== Gkap1 (G kinase-anchoring protein 1), Mus musculus ==

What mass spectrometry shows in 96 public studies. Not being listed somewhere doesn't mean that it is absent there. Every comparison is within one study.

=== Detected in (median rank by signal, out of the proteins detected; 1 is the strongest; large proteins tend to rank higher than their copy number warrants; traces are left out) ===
- round spermatids — no. 290 of 6100 (2 studies, 170 to 410)
- testis — no. 870 of 5500 (8 studies, middle half 560 to 2200)
- primary myoblasts — no. 1600 of 6000 (1 study)
- spermatocytes — no. 1800 of 7000 (1 study)
- spinal cord stem cell cultures — no. 1700 of 4900 (1 study)
- oocytes — no. 1600 of 3600 (4 studies, 680 to 2500)
- mini-oocytes — no. 2200 of 6000 (1 study)
- CGR8 cells — no. 2400 of 6000 (1 study)
- spermatogonia — no. 2500 of 5900 (2 studies, 2100 to 3000)
- MutuDC cells — no. 2700 of 6400 (1 study)
- retina — no. 2600 of 6100 (2 studies, 1900 to 3300)
- embryonic stem cells — no. 2600 of 6100 (4 studies, 1700 to 3500)
- neuroblastoma tumor — no. 3300 of 8200 (2 studies, 2800 to 3800)
- full-grown oocytes — no. 2200 of 3400 (1 study)
- ovary — no. 3400 of 7900 (1 study)
- neocortex — no. 2900 of 5100 (1 study)
- embryo head — no. 3500 of 7400 (1 study)
- kidney — no. 3700 of 7900 (3 studies, 3200 to 4800)
- BV-2 cells — no. 3800 of 8100 (1 study)
- blastocyst — no. 2800 of 4200 (1 study)
- lung — no. 3400 of 5800 (2 studies, 2000 to 4800)
- B16-F10 cells — no. 3800 of 7400 (1 study)
- cardiac outflow tract — no. 3600 of 6200 (1 study)
- spinal cord — no. 3300 of 5200 (2 studies, 2300 to 4300)
- embryonic fibroblasts — no. 3800 of 6700 (9 studies, middle half 3100 to 4200)
- colon epithelial cells — no. 3200 of 4700 (1 study)
- head — no. 3600 of 5800 (1 study)
- tenocytes — no. 3800 of 6200 (1 study)
- lung fibroblasts — no. 4100 of 7100 (1 study)
- heart — no. 3400 of 4900 (1 study)
- cortical neurons — no. 4200 of 7000 (2 studies, 3500 to 4800)
- liver — no. 4600 of 8500 (2 studies, 4600 to 4700)
- NIH-3T3 cells — no. 4000 of 6200 (2 studies, 3500 to 4500)
- dorsal root ganglion — no. 4400 of 7600 (2 studies, 3500 to 5300)
- diaphragm — no. 4100 of 6100 (1 study)
- podocytes — no. 4600 of 7400 (1 study)
- liver sinusoidal endothelial cells — no. 4400 of 6500 (1 study)
- brain endothelial cells — no. 4700 of 7200 (1 study)
- fibroblasts — no. 5000 of 7900 (1 study)
- somites — no. 5000 of 7500 (1 study)
- blood progenitor cells — no. 5300 of 8300 (1 study)
- posterior presomitic mesoderm — no. 5100 of 7400 (1 study)
- hepatoma cells — no. 5600 of 8600 (1 study)
- IMG microglial cells — no. 5400 of 8100 (1 study)
- brain — no. 5900 of 9400 (3 studies, 4900 to 6500)
- glomeruli — no. 6100 of 9700 (1 study)
- primary neurons — no. 6100 of 9200 (1 study)

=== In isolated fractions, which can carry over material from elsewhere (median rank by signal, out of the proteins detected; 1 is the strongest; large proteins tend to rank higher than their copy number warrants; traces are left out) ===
- pachytene/diplotene/diakinesis spermatocytes, chromatin — no. 250 of 2000 (1 study)
- testis, 80S ribosomes — no. 370 of 1400 (1 study)

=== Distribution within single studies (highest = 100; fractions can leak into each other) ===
- BV-2 cells 100, microglia 11, cultured microglia 8
- kidney 100, liver 61, brain 55
- heart 100, kidney 31, stomach 15, lung 14, down to liver 10
- fractions of neural stem cells: cytosol 100, whole 82, nucleus 40

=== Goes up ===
- mouse C3H10T1/2 cells; Acly shRNA knockdown vs control: 1.8-fold (n=3)
- mouse embryonic stem cell-derived gastruloids; 96 h vs 0 h: quantified only in 96 h (n=3)
- liver of mice; advanced NASH (fibrotic) vs normal: 1.5-fold (n=8)
- oocyte-like cells (mini-oocytes) induced in culture from mouse embryonic stem cells vs fully grown oocytes collected from ovaries of mice; 4F mini-oocytes (day 21) vs in vivo fully grown oocytes: 3-fold (n=3)
- oocyte-like cells (mini-oocytes) induced in culture from mouse embryonic stem cells vs fully grown oocytes collected from ovaries of mice; 8F mini-oocytes (day 21) vs in vivo fully grown oocytes: 2.3-fold (n=3)
- oocytes isolated from mouse ovaries; postnatal day 5 vs day 2: 1.9-fold (n=6)
- sorted male germ cells from mouse testis; early diplotene vs late pachytene spermatocytes: 1.7-fold (n=3)

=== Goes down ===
- brain of C57BL/6J mice; 4 weeks vs 1 week of age: 2-fold (n=9)
- interscapular brown adipose tissue of mice; high-fat diet vs normal chow diet: 1.4-fold (n=4)
- mouse embryonic fibroblasts and early iPSC colonies during reprogramming with Yamanaka factors; CYLD-deficient vs wild-type, day 3 of reprogramming: 1.7-fold (n=3)
- mouse embryonic fibroblasts and early iPSC colonies during reprogramming with Yamanaka factors; day 3 vs day 0 of reprogramming, wild-type: 1.8-fold (n=3)
- mouse embryonic stem cells (E14TG2a) differentiated towards epiblast-like cells; 24 h of epiblast-like cell induction vs untreated: 1.6-fold (n=4)
- liver of male C57BL/6 mice; NPLC0393 vs no NPLC0393, both with CCl4: 1.3-fold (n=3)
- liver of mice; liver-specific Lonp1 knockout vs wild type: 1.6-fold (n=3)
- mouse embryonic fibroblast (MEF) cells; osmotic stress (sucrose 450 mosm/L, 24 h) vs control medium, both Bpgm knockdown: quantified only in siBPGM control (n=5)
- CD11b-positive microglia isolated from cerebrum of mice; APP NL-G-F knock-in vs wild type, 12 months old: 2.2-fold (n=3)
- polysome fraction from neocortex of CD-1 mice; E17 vs E15.5: 2.6-fold (n=3)
- oocytes isolated from mouse ovaries; postnatal day 15 vs day 10: 2.8-fold (n=6)
- primary hepatocytes isolated from liver of adult male C57BL/6NTac mice and 2D-cultured vs liver of adult male C57BL/6NTac mice; 24 h 2D culture of primary hepatocytes vs whole liver: 2.9-fold (n=8)
- spleen of C57BL/6J mice; 4 weeks vs 1 week of age: quantified only in 1 week (n=10)
- testis of 11-month-old male mice; human aromatase overexpression (AROM+) vs wild type: 1.9-fold (n=3)

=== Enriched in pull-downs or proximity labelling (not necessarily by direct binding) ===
- streptavidin pull-downs of biotinylated proteins from cortex of adult mice with astrocyte-specific AAV expression; astrocyte TurboID pull-down vs tdTomato control pull-down, both LPS-injected: quantified only in TurboID LPS (n=3)
- streptavidin pull-downs of biotinylated proteins from cultured mouse embryonic cortical neurons; Myc-BirA*-TRIM9 deltaRING pull-down vs Myc-BirA* alone: 2.5-fold (n=2)

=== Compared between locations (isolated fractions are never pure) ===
- Mus musculus; GFP-positive interneurons vs GFP-negative cells, both sham: 5.2-fold higher (n=6)
- Mus musculus; dorsal spinal cord vs dorsal root ganglia: 2.3-fold higher (n=6)
- Mus musculus; kidney vs brain: 1.8-fold higher (n=2)
- Mus musculus nuclear extract; kidney vs liver, ZT7: 2.9-fold higher (n=3)
- mouse neural stem cells; nucleus vs whole cell input: 2-fold lower (n=4)
- mouse neural stem cells; nucleus vs cytosol: 2.5-fold lower (n=4)

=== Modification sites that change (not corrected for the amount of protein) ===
- S23 phosphorylation (Q9JMB0): mouse 3T3-L1 adipocytes differentiated in culture; dexamethasone vs untreated, both unstimulated: 2.2-fold lower (n=4)
- S23 phosphorylation (Q9JMB0): mouse embryonic stem cells (E14TG2a) differentiated towards epiblast-like cells; 6 h of epiblast-like cell induction vs untreated: 3.9-fold lower (n=4)
- S23 phosphorylation (Q9JMB0): mouse embryonic stem cells (E14TG2a) differentiated towards epiblast-like cells; 24 h of epiblast-like cell induction vs untreated: 11-fold lower (n=4)
- S25 phosphorylation (Q9JMB0): mouse embryonic stem cells (E14TG2a) differentiated towards epiblast-like cells; 6 h of epiblast-like cell induction vs untreated: 4-fold lower (n=4)
- S25 phosphorylation (Q9JMB0): mouse embryonic stem cells (E14TG2a) differentiated towards epiblast-like cells; 24 h of epiblast-like cell induction vs untreated: 12-fold lower (n=4)
- S25 phosphorylation (Q9JMB0): mouse embryonic stem cells (E14TG2a) differentiated towards epiblast-like cells; 72 h of epiblast-like cell induction vs untreated: 32-fold lower (n=4)
- S27 phosphorylation (Q9JMB0): mouse embryonic stem cells (E14TG2a) differentiated towards epiblast-like cells; 24 h of epiblast-like cell induction vs untreated: 9.3-fold lower (n=4)
- S27 phosphorylation (Q9JMB0): mouse embryonic stem cells (E14TG2a) differentiated towards epiblast-like cells; 72 h of epiblast-like cell induction vs untreated: 8.5-fold lower (n=4)
- S97 phosphorylation (Q9JMB0): Erk1-knockout, Erk2-null mouse embryonic stem cells expressing analogue-sensitive Erk2 Q103A and inducible cRAF-ErT2; 4OHT induction of cRAF-ErT2 (2 h) vs non-induced, both with DMSO: 2-fold higher (n=3)
- S97 phosphorylation (Q9JMB0): Erk1-knockout, Erk2-null mouse embryonic stem cells expressing analogue-sensitive Erk2 Q103A and inducible cRAF-ErT2; 1-NM-PP1 vs DMSO pretreatment, both with 4OHT induction: 1.6-fold lower (n=3)
- S98 phosphorylation (Q9JMB0): mouse 3T3-L1 adipocytes differentiated in culture; insulin (100 nM, 10 min) vs no insulin, in dexamethasone-treated cells: quantified only in dex insulin (n=4)
- S98 phosphorylation (Q9JMB0): mouse 3T3-L1 adipocytes differentiated in culture; insulin (100 nM, 10 min) vs no insulin, in MPQ-treated cells: quantified only in MPQ insulin (n=4)
- S98 phosphorylation (Q9JMB0): ULK1/ULK2 double knockout mouse embryonic fibroblasts; HBSS starvation (1 h) vs fed DMEM, in ULK1-re-expressing cells: 3-fold lower (n=5)
- T178 and/or S180 phosphorylation (Q9JMB0): TRF2ts Trf2-/-;p53-/- mouse embryonic fibroblasts; LB100 vs control shRNA without drug, both after 3 h telomere uncapping at 37 °C: 3.5-fold lower (n=3)